**Effect of ammonium on positive-mode metabolites in CTAB-degrading membrane biofilm reactor water**

Membrane biofilm reactors supplied with oxygen at high pressure degraded 160 mg/L of the quaternary ammonium surfactant cetyltrimethylammonium bromide (CTAB), either with or without 3 g/L added ammonium. Without external ammonium the community must draw nitrogen from other sources, potentially including the trimethylammonium head group of CTAB. Filtered reactor water was analysed by targeted HILIC LC-MS/MS in positive mode.

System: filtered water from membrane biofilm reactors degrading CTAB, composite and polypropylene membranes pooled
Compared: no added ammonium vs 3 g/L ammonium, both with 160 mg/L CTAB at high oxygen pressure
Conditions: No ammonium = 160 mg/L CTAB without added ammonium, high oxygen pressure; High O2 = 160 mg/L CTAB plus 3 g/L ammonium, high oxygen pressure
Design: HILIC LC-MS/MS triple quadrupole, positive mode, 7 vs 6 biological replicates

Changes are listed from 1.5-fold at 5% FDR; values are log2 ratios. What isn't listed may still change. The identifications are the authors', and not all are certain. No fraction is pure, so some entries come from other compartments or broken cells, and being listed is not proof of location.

Of 167 compounds compared, 6 were higher and 4 lower in “No ammonium” than in “High O2”.

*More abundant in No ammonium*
Metabolite	Log2 fold change
Folic acid	+3.8
Hypoxanthine	+2.3
CAR 2:0	+1.8
Valine	+1.7
Methylguanidine	+1.1
Spermidine	+0.8

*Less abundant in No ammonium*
Name	Log2 fold change
Choline	-1.7
TMAO	-1.5
Nicotinamide	-1.0
Imidazole	-1.0

Trimethylamine N-oxide and choline, compounds that carry the trimethylammonium motif of CTAB, are lower in the liquid when ammonium is withheld, consistent with the community scavenging these nitrogen-containing intermediates. Folic acid and hypoxanthine show the largest increases.